PDK2, Protein-serine/threonine kinase, Candida albicans

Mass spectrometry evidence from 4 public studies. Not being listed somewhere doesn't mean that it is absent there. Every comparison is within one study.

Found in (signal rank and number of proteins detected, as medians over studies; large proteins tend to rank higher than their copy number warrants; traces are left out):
• cultured cells  rank 2400 of 3900 (2 studies, 1800 to 3100)
• bone marrow-derived macrophages (Mus musculus with Candida albicans)  rank 5300 of 9300 (1 study)

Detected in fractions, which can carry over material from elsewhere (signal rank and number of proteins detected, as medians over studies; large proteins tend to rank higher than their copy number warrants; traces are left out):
• cultured cells, mitochondria  rank 370 of 2000 (1 study)